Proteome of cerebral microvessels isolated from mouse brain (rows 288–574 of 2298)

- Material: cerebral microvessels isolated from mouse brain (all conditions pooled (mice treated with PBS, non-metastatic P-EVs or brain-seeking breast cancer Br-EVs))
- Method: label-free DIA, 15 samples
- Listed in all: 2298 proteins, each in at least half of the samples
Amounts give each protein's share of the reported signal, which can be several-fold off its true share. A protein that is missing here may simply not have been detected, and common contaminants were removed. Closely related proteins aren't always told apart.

| rank | gene name | protein | amount (%) |
| --- | --- | --- | --- |
| 288 | Ina | Alpha-internexin | 0.029 |
| 289 | Eci1 | Enoyl-CoA delta isomerase 1, mitochondrial | 0.029 |
| 290 | Atp1b2 | Sodium/potassium-transporting ATPase subunit beta-2 | 0.029 |
| 291 | Palm | Paralemmin-1 | 0.029 |
| 292 | Ogdh | 2-oxoglutarate dehydrogenase complex component E1 | 0.029 |
| 293 | Macroh2a2 | Core histone macro-H2A.2 | 0.028 |
| 294 | Tns1 | Tensin-1 | 0.028 |
| 295 | Snrpd2 | Small nuclear ribonucleoprotein Sm D2 | 0.028 |
| 296 | Ddx17 | Probable ATP-dependent RNA helicase DDX17 | 0.028 |
| 297 | Dnm1 | Dynamin-1 | 0.028 |
| 298 | Nsf | Vesicle-fusing ATPase | 0.028 |
| 299 | Tjp1 | Tight junction protein 1 | 0.028 |
| 300 | Ndufs3 | NADH dehydrogenase [ubiquinone] iron-sulfur protein 3, mitochondrial | 0.027 |
| 301 | Lama1 | Laminin subunit alpha-1 | 0.027 |
| 302 | Igfbp7 | Insulin-like growth factor-binding protein 7 | 0.027 |
| 303 | Tpm1 | Tropomyosin alpha-1 chain | 0.027 |
| 304 | Slc6a1 | Sodium- and chloride-dependent GABA transporter 1 | 0.027 |
| 305 | Etfb | Electron transfer flavoprotein subunit beta | 0.027 |
| 306 | Myo1c | Unconventional myosin-Ic | 0.027 |
| 307 | Rab7a | Ras-related protein Rab-7a | 0.027 |
| 308 | Rpsa | Small ribosomal subunit protein uS2 | 0.026 |
| 309 | Fus | RNA-binding protein FUS | 0.026 |
| 310 | D1Pas1/Ddx3x | Putative ATP-dependent RNA helicase Pl10 | 0.026 |
| 311 | Esam | Endothelial cell-selective adhesion molecule | 0.026 |
| 312 | Pecam1 | Platelet endothelial cell adhesion molecule | 0.026 |
| 313 | Ap2a1 | AP-2 complex subunit alpha-1 | 0.026 |
| 314 | Vapb | Vesicle-associated membrane protein-associated protein B | 0.026 |
| 315 | Atp1b3 | Sodium/potassium-transporting ATPase subunit beta-3 | 0.026 |
| 316 | Hadha | Trifunctional enzyme subunit alpha, mitochondrial | 0.025 |
| 317 | Ilf3 | Interleukin enhancer-binding factor 3 | 0.025 |
| 318 | Acaa2 | 3-ketoacyl-CoA thiolase, mitochondrial | 0.025 |
| 319 | Rbbp4 | Histone-binding protein RBBP4 | 0.025 |
| 320 | Isg15 | Ubiquitin-like protein ISG15 | 0.025 |
| 321 | Slc25a22 | Mitochondrial glutamate carrier 1 | 0.025 |
| 322 | Snrnp40 | U5 small nuclear ribonucleoprotein 40 kDa protein | 0.025 |
| 323 | Pgrmc2 | Membrane-associated progesterone receptor component 2 | 0.025 |
| 324 | Ablim1 | Actin-binding LIM protein 1 | 0.025 |
| 325 | Nme1 | Nucleoside diphosphate kinase A | 0.024 |
| 326 | Apob | Apolipoprotein B-100 | 0.024 |
| 327 | Rpl18 | Large ribosomal subunit protein eL18 | 0.024 |
| 328 | Anxa2 | Annexin A2 | 0.024 |
| 329 | Immt | MICOS complex subunit Mic60 | 0.024 |
| 330 | Hsp90aa1 | Heat shock protein HSP 90-alpha | 0.024 |
| 331 | Acadl | Long-chain specific acyl-CoA dehydrogenase, mitochondrial | 0.024 |
| 332 | Idh3b | Isocitrate dehydrogenase | 0.024 |
| 333 | Cox6a1 | Cytochrome c oxidase subunit 6A1, mitochondrial | 0.024 |
| 334 | Ergic1 | Endoplasmic reticulum-Golgi intermediate compartment protein 1 | 0.024 |
| 335 | Hsp90ab1 | Heat shock protein HSP 90-beta | 0.023 |
| 336 | Por | NADPH--cytochrome P450 reductase | 0.023 |
| 337 | Hspa9 | Stress-70 protein, mitochondrial | 0.023 |
| 338 | Nefm | Neurofilament medium polypeptide | 0.023 |
| 339 | Rps4x | Small ribosomal subunit protein eS4 | 0.023 |
| 340 | Nop56 | Nucleolar protein 56 | 0.022 |
| 341 | Rpl15 | Large ribosomal subunit protein eL15 | 0.022 |
| 342 | Apoe | Apolipoprotein E | 0.022 |
| 343 | Tmod3 | Tropomodulin-3 | 0.022 |
| 344 | Cltb | Clathrin light chain B | 0.022 |
| 345 | Pakap | PALM2-AKAP2 fusion protein | 0.022 |
| 346 | Rps18 | Small ribosomal subunit protein uS13 | 0.022 |
| 347 | Npm1 | Nucleophosmin | 0.022 |
| 348 | Agpat3 | 1-acyl-sn-glycerol-3-phosphate acyltransferase gamma | 0.022 |
| 349 | Rpl10a | Large ribosomal subunit protein uL1 | 0.022 |
| 350 | Kras | GTPase KRas | 0.022 |
| 351 | F5 | Coagulation factor V | 0.022 |
| 352 | Septin2 | Septin-2 | 0.022 |
| 353 | Sfpq | Splicing factor, proline- and glutamine-rich | 0.022 |
| 354 | Acadvl | Very long-chain specific acyl-CoA dehydrogenase, mitochondrial | 0.022 |
| 355 | Ndufa12 | NADH dehydrogenase [ubiquinone] 1 alpha subcomplex subunit 12 | 0.021 |
| 356 | Nckap1 | Nck-associated protein 1 | 0.021 |
| 357 | Gja1 | Gap junction alpha-1 protein | 0.021 |
| 358 | Atp6v0d1 | V-type proton ATPase subunit d 1 | 0.021 |
| 359 | Ndufs7 | NADH dehydrogenase [ubiquinone] iron-sulfur protein 7, mitochondrial | 0.021 |
| 360 | Atp6v0a1 | V-type proton ATPase 116 kDa subunit a 1 | 0.021 |
| 361 | Septin8 | Septin-8 | 0.021 |
| 362 | F11r | Junctional adhesion molecule A | 0.021 |
| 363 | Camk2a | Calcium/calmodulin-dependent protein kinase type II subunit alpha | 0.021 |
| 364 | Arpc3 | Actin-related protein 2/3 complex subunit 3 | 0.021 |
| 365 | Arpc4 | Actin-related protein 2/3 complex subunit 4 | 0.021 |
| 366 | Ppib | Peptidyl-prolyl cis-trans isomerase B | 0.021 |
| 367 | Mecp2 | Methyl-CpG-binding protein 2 | 0.021 |
| 368 | Skp1 | S-phase kinase-associated protein 1 | 0.021 |
| 369 | Vcp | Transitional endoplasmic reticulum ATPase | 0.021 |
| 370 | Ccdc141 | Coiled-coil domain-containing protein 141 | 0.021 |
| 371 | Ganab | Neutral alpha-glucosidase AB | 0.021 |
| 372 | Eef1a2 | Elongation factor 1-alpha 2 | 0.021 |
| 373 | Srsf6 | Serine/arginine-rich splicing factor 6 | 0.021 |
| 374 | Rpl13 | Large ribosomal subunit protein eL13 | 0.021 |
| 375 | Aldoc | Fructose-bisphosphate aldolase C | 0.021 |
| 376 | Sdhb | Succinate dehydrogenase [ubiquinone] iron-sulfur subunit, mitochondrial | 0.021 |
| 377 | Ldha | L-lactate dehydrogenase A chain | 0.02 |
| 378 | Ssr4 | Translocon-associated protein subunit delta | 0.02 |
| 379 | Rpl7 | Large ribosomal subunit protein uL30 | 0.02 |
| 380 | Plec | Plectin | 0.02 |
| 381 | Pnn | Pinin | 0.02 |
| 382 | Srsf5 | Serine/arginine-rich splicing factor 5 | 0.02 |
| 383 | Stx1b | Syntaxin-1B | 0.02 |
| 384 | Ran | GTP-binding nuclear protein Ran | 0.02 |
| 385 | Cav2 | Caveolin-2 | 0.02 |
| 386 | Col18a1 | Collagen alpha-1(XVIII) chain | 0.02 |
| 387 | Rps21 | Small ribosomal subunit protein eS21 | 0.02 |
| 388 | Tubb3 | Tubulin beta-3 chain | 0.02 |
| 389 | Hmox2 | Heme oxygenase 2 | 0.02 |
| 390 | Sec61b | Protein transport protein Sec61 subunit beta | 0.02 |
| 391 | Tra2b | Transformer-2 protein homolog beta | 0.02 |
| 392 | Sfxn1 | Sideroflexin-1 | 0.02 |
| 393 | Sf3b1 | Splicing factor 3B subunit 1 | 0.02 |
| 394 | Gatm | Glycine amidinotransferase, mitochondrial | 0.019 |
| 395 | Arpc5l | Actin-related protein 2/3 complex subunit 5-like protein | 0.019 |
| 396 | Acat1 | Acetyl-CoA acetyltransferase, mitochondrial | 0.019 |
| 397 | Grm3 | Metabotropic glutamate receptor 3 | 0.019 |
| 398 | Fh | Fumarate hydratase, mitochondrial | 0.019 |
| 399 | Csnk2a2 | Casein kinase II subunit alpha' | 0.019 |
| 400 | Sypl1 | Synaptophysin-like protein 1 | 0.019 |
| 401 | Crmp1 | Dihydropyrimidinase-related protein 1 | 0.019 |
| 402 | Rasip1 | Ras-interacting protein 1 | 0.019 |
| 403 | Cgnl1 | Cingulin-like protein 1 | 0.019 |
| 404 | Akap8 | A-kinase anchor protein 8 | 0.019 |
| 405 | Magoh/Magohb | Protein mago nashi homolog | 0.019 |
| 406 | Cpne1 | Copine-1 | 0.019 |
| 407 | Eef1d | Elongation factor 1-delta | 0.019 |
| 408 | Ncald | Neurocalcin-delta | 0.019 |
| 409 | Sap18 | Histone deacetylase complex subunit SAP18 | 0.019 |
| 410 | Dctn1 | Dynactin subunit 1 | 0.019 |
| 411 | Prdx5 | Peroxiredoxin-5, mitochondrial | 0.019 |
| 412 | Cox6b1 | Cytochrome c oxidase subunit 6B1 | 0.019 |
| 413 | Lin7a | Protein lin-7 homolog A | 0.019 |
| 414 | Kpnb1 | Importin subunit beta-1 | 0.019 |
| 415 | Syngr1 | Synaptogyrin-1 | 0.018 |
| 416 | Cfl1 | Cofilin-1 | 0.018 |
| 417 | Fga | Fibrinogen alpha chain | 0.018 |
| 418 | Pura | Transcriptional activator protein Pur-alpha | 0.018 |
| 419 | Sf3b3 | Splicing factor 3B subunit 3 | 0.018 |
| 420 | Capzb | F-actin-capping protein subunit beta | 0.018 |
| 421 | Bnip2 | BCL2/adenovirus E1B 19 kDa protein-interacting protein 2 | 0.018 |
| 422 | Slc22a8 | Organic anion transporter 3 | 0.018 |
| 423 | Erp44 | Endoplasmic reticulum resident protein 44 | 0.018 |
| 424 | Mlc1 | Membrane protein MLC1 | 0.018 |
| 425 | Rbm15b | Putative RNA-binding protein 15B | 0.018 |
| 426 | Dync1h1 | Cytoplasmic dynein 1 heavy chain 1 | 0.018 |
| 427 | Fbln5 | Fibulin-5 | 0.018 |
| 428 | Opa1 | Dynamin-like GTPase OPA1, mitochondrial | 0.018 |
| 429 | Ube2n | Ubiquitin-conjugating enzyme E2 N | 0.018 |
| 430 | Aoc3 | Amine oxidase [copper-containing] 3 | 0.018 |
| 431 | Snrnp200 | U5 small nuclear ribonucleoprotein 200 kDa helicase | 0.018 |
| 432 | Ndufv1 | NADH dehydrogenase [ubiquinone] flavoprotein 1, mitochondrial | 0.018 |
| 433 | Ap2a2 | AP-2 complex subunit alpha-2 | 0.018 |
| 434 | Cp | Ceruloplasmin | 0.018 |
| 435 | Atp6v1b2 | V-type proton ATPase subunit B, brain isoform | 0.018 |
| 436 | Fbll1 | RNA 2'-O-methyltransferase FBLL1 | 0.017 |
| 437 | Septin7 | Septin-7 | 0.017 |
| 438 | Rpl12 | Large ribosomal subunit protein uL11 | 0.017 |
| 439 | Rps19 | Small ribosomal subunit protein eS19 | 0.017 |
| 440 | Thbs1 | Thrombospondin-1 | 0.017 |
| 441 | Sri | Sorcin | 0.017 |
| 442 | Sdha | Succinate dehydrogenase [ubiquinone] flavoprotein subunit, mitochondrial | 0.017 |
| 443 | Selenom | Selenoprotein M | 0.017 |
| 444 | Sacm1l | Phosphatidylinositol-3-phosphatase SAC1 | 0.017 |
| 445 | Hacd3 | Very-long-chain (3R)-3-hydroxyacyl-CoA dehydratase 3 | 0.017 |
| 446 | Col1a2 | Collagen alpha-2(I) chain | 0.017 |
| 447 | Hsd17b11 | Estradiol 17-beta-dehydrogenase 11 | 0.017 |
| 448 | Cpt1a | Carnitine O-palmitoyltransferase 1, liver isoform | 0.017 |
| 449 | Sod2 | Superoxide dismutase [Mn], mitochondrial | 0.017 |
| 450 | Snca | Alpha-synuclein | 0.017 |
| 451 | Faf2 | FAS-associated factor 2 | 0.017 |
| 452 | Cntn1 | Contactin-1 | 0.017 |
| 453 | Sh3gl2 | Endophilin-A1 | 0.017 |
| 454 | Tgm2 | Protein-glutamine gamma-glutamyltransferase 2 | 0.016 |
| 455 | Col4a1 | Collagen alpha-1(IV) chain | 0.016 |
| 456 | Dtna | Dystrobrevin alpha | 0.016 |
| 457 | Ptpra | Receptor-type tyrosine-protein phosphatase alpha | 0.016 |
| 458 | Sp100 | Nuclear autoantigen Sp-100 | 0.016 |
| 459 | Etfdh | Electron transfer flavoprotein-ubiquinone oxidoreductase, mitochondrial | 0.016 |
| 460 | Sptb | Spectrin beta chain, erythrocytic | 0.016 |
| 461 | Timm9 | Mitochondrial import inner membrane translocase subunit Tim9 | 0.016 |
| 462 | Nceh1 | Neutral cholesterol ester hydrolase 1 | 0.016 |
| 463 | Pc | Pyruvate carboxylase, mitochondrial | 0.016 |
| 464 | Rpl3 | Large ribosomal subunit protein uL3 | 0.016 |
| 465 | Cyc1 | Cytochrome c1, heme protein, mitochondrial | 0.016 |
| 466 | Gna11 | Guanine nucleotide-binding protein subunit alpha-11 | 0.016 |
| 467 | Ddost | Dolichyl-diphosphooligosaccharide--protein glycosyltransferase 48 kDa subunit | 0.016 |
| 468 | Tmed4 | Transmembrane emp24 domain-containing protein 4 | 0.016 |
| 469 | Ank1 | Ankyrin-1 | 0.016 |
| 470 | Arf3/Arf1 | ADP-ribosylation factor 3 | 0.016 |
| 471 | Rpl7a | Large ribosomal subunit protein eL8 | 0.016 |
| 472 | Tollip | Toll-interacting protein | 0.016 |
| 473 | Pfkm | ATP-dependent 6-phosphofructokinase, muscle type | 0.016 |
| 474 | Rbm14 | RNA-binding protein 14 | 0.016 |
| 475 | Rplp0 | Large ribosomal subunit protein uL10 | 0.016 |
| 476 | Prpf19 | Pre-mRNA-processing factor 19 | 0.016 |
| 477 | Utrn | Utrophin | 0.016 |
| 478 | Slc25a11 | Mitochondrial 2-oxoglutarate/malate carrier protein | 0.016 |
| 479 | Dlat | Dihydrolipoyllysine-residue acetyltransferase component of pyruvate dehydrogenase complex, mitochondrial | 0.016 |
| 480 | Safb | Scaffold attachment factor B1 | 0.016 |
| 481 | Igf1r | Insulin-like growth factor 1 receptor | 0.016 |
| 482 | Rab18 | Ras-related protein Rab-18 | 0.015 |
| 483 | Cisd1 | CDGSH iron-sulfur domain-containing protein 1 | 0.015 |
| 484 | Cdc42 | Cell division control protein 42 homolog | 0.015 |
| 485 | Ckap4 | Cytoskeleton-associated protein 4 | 0.015 |
| 486 | Ncoa5 | Nuclear receptor coactivator 5 | 0.015 |
| 487 | Snrpa1 | U2 small nuclear ribonucleoprotein A' | 0.015 |
| 488 | Ppp2r1a | Serine/threonine-protein phosphatase 2A 65 kDa regulatory subunit A alpha isoform | 0.015 |
| 489 | Tmem43 | Transmembrane protein 43 | 0.015 |
| 490 | Atp13a5 | Probable cation-transporting ATPase 13A5 | 0.015 |
| 491 | Prxl2a | Peroxiredoxin-like 2A | 0.015 |
| 492 | Rps15a | Small ribosomal subunit protein uS8 | 0.015 |
| 493 | Ndrg1 | Protein NDRG1 | 0.015 |
| 494 | Get3 | ATPase GET3 | 0.015 |
| 495 | Syn1 | Synapsin-1 | 0.015 |
| 496 | Numa1 | Nuclear mitotic apparatus protein 1 | 0.015 |
| 497 | Mfge8 | Lactadherin | 0.015 |
| 498 | Bclaf1 | Bcl-2-associated transcription factor 1 | 0.015 |
| 499 | Rpl4 | Large ribosomal subunit protein uL4 | 0.015 |
| 500 | Ywhab | 14-3-3 protein beta/alpha | 0.015 |
| 501 | Oxct1 | Succinyl-CoA:3-ketoacid coenzyme A transferase 1, mitochondrial | 0.015 |
| 502 | Pnp | Purine nucleoside phosphorylase | 0.015 |
| 503 | Anxa7 | Annexin A7 | 0.015 |
| 504 | Hnrnph3 | Heterogeneous nuclear ribonucleoprotein H3 | 0.015 |
| 505 | Cbx5 | Chromobox protein homolog 5 | 0.015 |
| 506 | Itm2a | Integral membrane protein 2A | 0.015 |
| 507 | Cspg4 | Chondroitin sulfate proteoglycan 4 | 0.015 |
| 508 | Atp6v1a | V-type proton ATPase catalytic subunit A | 0.015 |
| 509 | Plpp3 | Phospholipid phosphatase 3 | 0.015 |
| 510 | U2af2 | Splicing factor U2AF 65 kDa subunit | 0.014 |
| 511 | Pafah1b1 | Platelet-activating factor acetylhydrolase IB subunit beta | 0.014 |
| 512 | Tmem109 | Voltage-gated monoatomic cation channel TMEM109 | 0.014 |
| 513 | Prkcg | Protein kinase C gamma type | 0.014 |
| 514 | Ndufs8 | NADH dehydrogenase [ubiquinone] iron-sulfur protein 8, mitochondrial | 0.014 |
| 515 | Entpd1 | Ectonucleoside triphosphate diphosphohydrolase 1 | 0.014 |
| 516 | Ocln | Occludin | 0.014 |
| 517 | Rae1 | mRNA export factor | 0.014 |
| 518 | Ppp1cb | Serine/threonine-protein phosphatase PP1-beta catalytic subunit | 0.014 |
| 519 | Ivd | Isovaleryl-CoA dehydrogenase, mitochondrial | 0.014 |
| 520 | Ece1 | Endothelin-converting enzyme 1 | 0.014 |
| 521 | Sirt2 | NAD-dependent protein deacetylase sirtuin-2 | 0.014 |
| 522 | Dkc1 | H/ACA ribonucleoprotein complex subunit DKC1 | 0.014 |
| 523 | Sf3a1 | Splicing factor 3A subunit 1 | 0.014 |
| 524 | Ehd2 | EH domain-containing protein 2 | 0.014 |
| 525 | Myh10 | Myosin-10 | 0.014 |
| 526 | Rdx | Radixin | 0.014 |
| 527 | Clta | Clathrin light chain A | 0.014 |
| 528 | Rpn2 | Dolichyl-diphosphooligosaccharide--protein glycosyltransferase subunit 2 | 0.014 |
| 529 | Rab3a | Ras-related protein Rab-3A | 0.014 |
| 530 | Prelp | Prolargin | 0.014 |
| 531 | Idh3g | Isocitrate dehydrogenase [NAD] subunit gamma 1, mitochondrial | 0.014 |
| 532 | Alcam | CD166 antigen | 0.014 |
| 533 | Atp6v1e1 | V-type proton ATPase subunit E 1 | 0.014 |
| 534 | Cadm4 | Cell adhesion molecule 4 | 0.014 |
| 535 | Dysf | Dysferlin | 0.014 |
| 536 | Rpl8 | Large ribosomal subunit protein uL2 | 0.014 |
| 537 | Erap1 | Endoplasmic reticulum aminopeptidase 1 | 0.014 |
| 538 | Rbbp7 | Histone-binding protein RBBP7 | 0.014 |
| 539 | Nos3 | Nitric oxide synthase 3 | 0.014 |
| 540 | Slc12a2 | Solute carrier family 12 member 2 | 0.014 |
| 541 | Ptk2 | Focal adhesion kinase 1 | 0.014 |
| 542 | Rpl24 | Large ribosomal subunit protein eL24 | 0.014 |
| 543 | Ilk | Scaffold protein ILK | 0.014 |
| 544 | Cdipt | CDP-diacylglycerol--inositol 3-phosphatidyltransferase | 0.014 |
| 545 | Spta1 | Spectrin alpha chain, erythrocytic 1 | 0.013 |
| 546 | Rpl34 | Large ribosomal subunit protein eL34 | 0.013 |
| 547 | Dnaja1 | DnaJ homolog subfamily A member 1 | 0.013 |
| 548 | Prkcsh | Glucosidase 2 subunit beta | 0.013 |
| 549 | Lemd2 | LEM domain-containing protein 2 | 0.013 |
| 550 | Tecr | Very-long-chain enoyl-CoA reductase | 0.013 |
| 551 | Rras | Ras-related protein R-Ras | 0.013 |
| 552 | Tapbp | Tapasin | 0.013 |
| 553 | Eif5a | Eukaryotic translation initiation factor 5A-1 | 0.013 |
| 554 | Rps8 | Small ribosomal subunit protein eS8 | 0.013 |
| 555 | Septin6 | Septin-6 | 0.013 |
| 556 | Epb41l2 | Band 4.1-like protein 2 | 0.013 |
| 557 | Pygb | Glycogen phosphorylase, brain form | 0.013 |
| 558 | Ranbp2 | E3 SUMO-protein ligase RanBP2 | 0.013 |
| 559 | Uqcrc2 | Cytochrome b-c1 complex subunit 2, mitochondrial | 0.013 |
| 560 | H2-K1 | H-2 class I histocompatibility antigen, K-K alpha chain | 0.013 |
| 561 | Got2 | Aspartate aminotransferase, mitochondrial | 0.013 |
| 562 | Lman2 | Vesicular integral-membrane protein VIP36 | 0.013 |
| 563 | Ctnnd1 | Catenin delta-1 | 0.013 |
| 564 | Cald1 | Caldesmon 1 | 0.013 |
| 565 | Ppp3ca | Protein phosphatase 3 catalytic subunit alpha | 0.013 |
| 566 | Slc7a1 | High affinity cationic amino acid transporter 1 | 0.013 |
| 567 | Slc25a1 | Tricarboxylate transport protein, mitochondrial | 0.013 |
| 568 | Smu1 | WD40 repeat-containing protein SMU1 | 0.013 |
| 569 | Adgrf5 | Adhesion G protein-coupled receptor F5 | 0.013 |
| 570 | Csnk2a1 | Casein kinase II subunit alpha | 0.013 |
| 571 | Top2b | DNA topoisomerase 2-beta | 0.012 |
| 572 | Nomo1 | BOS complex subunit NOMO1 | 0.012 |
| 573 | Ube2v1/Ube2v2 | Ubiquitin-conjugating enzyme E2 variant 1 | 0.012 |
| 574 | Endod1 | Endonuclease domain-containing 1 protein | 0.012 |